## Gamma-aminobutyric acid receptor subunit alpha-4 (GABRA4) in Homo sapiens [P48169]

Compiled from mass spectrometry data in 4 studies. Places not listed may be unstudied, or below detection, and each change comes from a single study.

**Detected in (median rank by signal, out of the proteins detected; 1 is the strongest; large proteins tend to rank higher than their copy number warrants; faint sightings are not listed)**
  prefrontal cortex	#2500 of 8500 (1 study)
  U937 cells	#3000 of 4400 (1 study)
  white matter	#4800 of 6900 (1 study)

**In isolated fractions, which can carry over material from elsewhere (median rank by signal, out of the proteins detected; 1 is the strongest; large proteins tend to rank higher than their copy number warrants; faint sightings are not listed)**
  angular gyrus, sarkosyl-insoluble fraction	#1400 of 7500 (1 study)